**Gly-Asp**

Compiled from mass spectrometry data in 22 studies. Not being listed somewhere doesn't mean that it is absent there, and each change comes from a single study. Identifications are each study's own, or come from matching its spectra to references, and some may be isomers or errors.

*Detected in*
  gastrocnemius muscle (Mus musculus) — 4 studies
  small intestine contents (Mus musculus) — 2 studies
  whole animal (Caenorhabditis elegans) — 1 study
  cultured cells (Eggerthella lenta) — 1 study
  cultured cells (Fusobacterium nucleatum) — 1 study
  latex (Hevea brasiliensis) — 1 study
  jejunum lumen (Homo sapiens) — 1 study
  feces (Homo sapiens) — 1 study
  intestinal lumen (Homo sapiens) — 1 study
  stool (Homo sapiens) — 1 study
  A549 cells (Homo sapiens) — 1 study
  A549 cells (Homo sapiens with Rickettsia parkeri) — 1 study
  urine (Homo sapiens) — 1 study
  IMR-90 cells (Homo sapiens) — 1 study
  hippocampus (Mus musculus) — 1 study
  hypothalamus (Mus musculus) — 1 study
  medulla (Mus musculus) — 1 study
  midbrain (Mus musculus) — 1 study
  olfactory bulb (Mus musculus) — 1 study
  pons (Mus musculus) — 1 study
  thalamus (Mus musculus) — 1 study
  basal ganglia (Mus musculus) — 1 study
  blood plasma (Mus musculus) — 1 study
  cecal contents (Mus musculus) — 1 study
  cecal contents (Mus musculus with Eggerthella lenta) — 1 study
  large intestine contents (Mus musculus) — 1 study
  large intestine contents (Mus musculus with Eggerthella lenta) — 1 study
  small intestine contents (Mus musculus with Eggerthella lenta) — 1 study
  blood serum (Mus musculus) — 1 study
  liver (Mus musculus) — 1 study
  skeletal muscle (Oryctolagus cuniculus) — 1 study
  cultured cells (Porphyromonas gingivalis) — 1 study
  liver (Rattus norvegicus) — 1 study
  hippocampus (Rattus norvegicus) — 1 study

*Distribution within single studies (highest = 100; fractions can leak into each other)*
  Mus musculus: cerebral cortex 100, hippocampus 68, midbrain 66, pons 61, down to medulla 47

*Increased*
  48 h vs 6 h of growth in CHG medium [anaerobic liquid cultures of Fusobacterium nucleatum (cells and medium)]: 1.5× (n=3)
  48 h vs 6 h of growth in Mega medium [anaerobic liquid cultures of Fusobacterium nucleatum (cells and medium)]: 1.7× (n=3)
  7 days hindlimb immobilization vs control [gastrocnemius muscle of 11-week-old male C57BL/6J mice]: 2.9× (n=4)
  48 h fasting vs control [gastrocnemius muscle of 4-month-old male C57BL/6J mice]: 2× (n=4)
  11-day hindlimb immobilization vs control [gastrocnemius muscle of 4-month-old male FoxO1,3,4flox/flox mice]: 1.6× (n=4)

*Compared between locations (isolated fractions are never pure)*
  olfactory bulb vs cerebral cortex [brain regions of 92-week-old wild-type C57BL/6N mice]: 1.7× lower (n=15)